Armadillo repeat-containing X-linked protein 2 (Armcx2), Mus musculus

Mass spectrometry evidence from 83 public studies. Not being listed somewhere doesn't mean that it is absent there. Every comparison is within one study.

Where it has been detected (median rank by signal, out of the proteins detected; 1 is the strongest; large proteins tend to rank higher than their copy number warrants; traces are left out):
corpus callosum: no. 1600 of 4500 (1 study)
primary neurons: no. 2500 of 9200 (1 study)
MIN6 cells: no. 2500 of 8300 (1 study)
embryo head: no. 2600 of 7400 (1 study)
subcutaneous adipose tissue: no. 2800 of 8700 (1 study)
cortical neurons (Mus musculus with West Nile virus): no. 2200 of 4800 (1 study)
cortical neurons: no. 2600 of 6500 (4 studies, 2200 to 3900)
visceral adipose tissue: no. 3100 of 8700 (1 study)
primary myoblasts: no. 2600 of 5000 (2 studies, 2500 to 2700)
GT1-7 cells: no. 2300 of 3700 (1 study)
muscle stem cells: no. 3100 of 6900 (1 study)
liver sinusoidal endothelial cells: no. 3100 of 6500 (1 study)
pancreatic islets: no. 3500 of 8400 (3 studies, 2500 to 3600)
cerebellum: no. 3000 of 6300 (2 studies, 2600 to 3500)
cultured hippocampal neurons: no. 2700 of 4400 (1 study)
NIH-3T3 cells: no. 2800 of 5000 (2 studies, 2700 to 3000)
embryonic fibroblasts: no. 3400 of 6900 (7 studies, 2900 to 5800)
embryonic stem cells: no. 3200 of 5800 (2 studies, 2800 to 3500)
fibroblasts: no. 3800 of 7900 (1 study)
C2C12 cells: no. 3600 of 6100 (2 studies, 2700 to 4400)
hippocampal neurons: no. 3900 of 7300 (2 studies, 3600 to 4200)
neural stem cells: no. 3600 of 6200 (2 studies, 2200 to 5000)
cardiac outflow tract: no. 3700 of 6200 (1 study)
bEnd.3 cells: no. 3500 of 5600 (1 study)
glomerulus: no. 4000 of 7200 (2 studies, 3000 to 5000)
retina: no. 3800 of 6500 (2 studies, 3700 to 4000)
dorsal root ganglion: no. 4200 of 7900 (3 studies, 3400 to 5100)
retinal progenitor cells: no. 3300 of 4700 (1 study)
neural progenitor cells: no. 3800 of 6300 (1 study)
kidney glomerulus: no. 4600 of 8800 (1 study)
thalamus: no. 4600 of 8800 (1 study)
anterior presomitic mesoderm: no. 4300 of 7500 (1 study)
tenocytes: no. 3900 of 6200 (1 study)
lung fibroblasts: no. 4300 of 7100 (1 study)
posterior presomitic mesoderm: no. 4400 of 7400 (1 study)
B16 cells: no. 3900 of 5600 (1 study)
spermatogonia: no. 4500 of 7300 (1 study)
liver: no. 4600 of 7500 (2 studies, 2600 to 6500)
B16-F10 cells: no. 4600 of 7400 (1 study)
hippocampus: no. 4600 of 7300 (6 studies, 2900 to 5000)
ovary: no. 4900 of 7900 (1 study)
somites: no. 4800 of 7500 (1 study)
striatum: no. 5300 of 8800 (1 study)
cerebral cortex: no. 4800 of 7000 (1 study)
brain: no. 5300 of 8400 (4 studies, 3400 to 6800)
kidney: no. 5600 of 8700 (2 studies, 4600 to 6600)
glomeruli: no. 6200 of 9700 (1 study)

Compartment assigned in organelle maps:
mitochondrion: cortical neurons, primary neurons, E14TG2a cells

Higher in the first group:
Compound 27 Elovl1 inhibitor (5 days) vs vehicle [cytoplasmic fraction of bone marrow cells from INR leukemic mice co-cultured with bone marrow endothelial cells]: 1.6x (n=3)
Compound 27 Elovl1 inhibitor (7 days) vs vehicle [membrane fraction of bone marrow cells from INR leukemic mice co-cultured with bone marrow endothelial cells]: 2.8x (n=3)
72 h of epiblast-like cell induction vs untreated [mouse embryonic stem cells (E14TG2a) differentiated towards epiblast-like cells]: 2.8x (n=4)
72 h vs 0 h [mouse embryonic stem cell-derived gastruloids]: quantified only in 72 h (n=3)
96 h vs 0 h [mouse embryonic stem cell-derived gastruloids]: quantified only in 96 h (n=3)
120 h vs 0 h [mouse embryonic stem cell-derived gastruloids]: quantified only in 120 h (n=3)
32 °C vs 37 °C, both in 350 mOsm/l medium [quiescent primary lung fibroblasts from mice, grown to confluence in culture]: 1.6x (n=2)

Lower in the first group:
4 weeks vs 1 week of age [brain of C57BL/6J mice]: 2.9x (n=9)
day 3 vs day 0 of reprogramming, CYLD-deficient [mouse embryonic fibroblasts and early iPSC colonies during reprogramming with Yamanaka factors]: 1.5x (n=3)
200 nM halofuginone (5 h) vs untreated, in eIF2α S/S cells [mouse embryonic fibroblasts with wild-type eIF2α (S/S)]: 1.3x (n=2)
Slc6a6 (TauT) knockout vs wild type [Lin-negative leukemia stem cells sorted from spleens of leukemic mice]: 1.5x (n=5)
low arginine vs normal arginine medium, both with DMSO [mouse MBEC4 brain microvascular endothelial cells]: 3x (n=3)
low arginine vs normal arginine medium, both with GCN2iB [mouse MBEC4 brain microvascular endothelial cells]: 2.7x (n=3)

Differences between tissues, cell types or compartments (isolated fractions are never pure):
kidney vs brain [Mus musculus]: 1.7x lower (n=2)
liver vs brain [Mus musculus]: 1.7x lower (n=2)

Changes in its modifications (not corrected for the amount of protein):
S104 phosphorylation (Q6A058): 4OHT induction of cRAF-ErT2 (2 h) vs non-induced, both with DMSO [Erk1-knockout, Erk2-null mouse embryonic stem cells expressing analogue-sensitive Erk2 Q103A and inducible cRAF-ErT2]: 2.1x higher (n=3)
S104 phosphorylation (Q6A058): 1-NM-PP1 vs DMSO pretreatment, both with 4OHT induction [Erk1-knockout, Erk2-null mouse embryonic stem cells expressing analogue-sensitive Erk2 Q103A and inducible cRAF-ErT2]: 2x lower (n=3)
S46 phosphorylation (Q6A058): high KCl (56 mM, 5 min) vs low KCl (5.6 mM, 5 min) [cultured hippocampal neurons from mouse embryos (DIV21)]: 1.4x higher (n=4)